# SCO3835 (Dehydrogenase) in Streptomyces coelicolor

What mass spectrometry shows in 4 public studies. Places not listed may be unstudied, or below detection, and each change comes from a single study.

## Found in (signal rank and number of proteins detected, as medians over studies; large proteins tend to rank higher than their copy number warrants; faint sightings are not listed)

• cultured cells | no. 280 of 1900 (4 studies, 26 to 510)

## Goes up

• strain 2H1A vs wild type — Streptomyces coelicolor colonies grown on SFM agar — 5.9-fold (n=3)
• strain 2H1I vs wild type — Streptomyces coelicolor colonies grown on SFM agar — 1.7-fold (n=3)
• strain 8H1B vs wild type — Streptomyces coelicolor colonies grown on SFM agar — 2.5-fold (n=3)
• strain 9H1B vs wild type — Streptomyces coelicolor colonies grown on SFM agar — 2.6-fold (n=3)
• atrA overexpression vs empty vector, both in scbA deletion strain, 27 h — Streptomyces coelicolor A3(2) scbA deletion strains grown on solid 79NG medium — 1.8-fold (n=3)